## AGO1 (Argonaute RISC component 1), Equus caballus [ENSECAP00000022121]

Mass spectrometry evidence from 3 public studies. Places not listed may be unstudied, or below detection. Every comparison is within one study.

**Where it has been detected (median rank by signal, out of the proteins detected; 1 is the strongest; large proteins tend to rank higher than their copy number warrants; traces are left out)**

- articular cartilage	rank 1100 of 3000 (1 study)
- deep digital flexor tendon	rank 2200 of 3900 (1 study)
- right atrium	rank 2500 of 4800 (1 study)
- left atrium	rank 2600 of 4500 (1 study)
- common digital extensor tendon	rank 2400 of 3800 (1 study)
- right ventricle	rank 2700 of 4600 (1 study)
- left ventricle	rank 2700 of 4500 (1 study)
- superficial digital flexor tendon	rank 3000 of 4600 (1 study)